Uncharacterized protein (LOC107049542), Gallus gallus

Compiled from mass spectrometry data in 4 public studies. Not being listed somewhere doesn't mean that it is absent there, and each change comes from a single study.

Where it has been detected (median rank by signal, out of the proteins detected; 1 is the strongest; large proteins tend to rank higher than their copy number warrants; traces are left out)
- midbrain; no. 850 of 5800 (1 study)
- chondrogenic micromass culture; no. 1300 of 5900 (1 study)
- bursa of Fabricius (Gallus gallus with Reticuloendotheliosis virus); no. 2200 of 5600 (1 study)

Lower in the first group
- day 15 vs day 1 of chondrogenic culture [chondrogenic micromass cultures from chicken embryonic limb bud chondroprogenitor cells]: 7.5x (n=3)
- day 6 vs day 1 of chondrogenic culture [chondrogenic micromass cultures from chicken embryonic limb bud chondroprogenitor cells]: 3.5x (n=3)

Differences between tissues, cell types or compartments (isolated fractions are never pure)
- migrasomes (trypsin) vs cell body [Gallus gallus embryo cells]: 1.7x lower (n=2)